NCU00059, Pre-rRNA-processing protein RIX1 in Neurospora crassa

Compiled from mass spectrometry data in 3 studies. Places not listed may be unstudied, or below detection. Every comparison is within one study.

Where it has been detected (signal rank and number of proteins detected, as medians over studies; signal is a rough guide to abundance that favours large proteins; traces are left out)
* cultured cells  rank 1800 of 3200 (2 studies, 1200 to 2400)
* conidia  rank 2100 of 3600 (1 study)
* mycelium  rank 2400 of 3600 (1 study)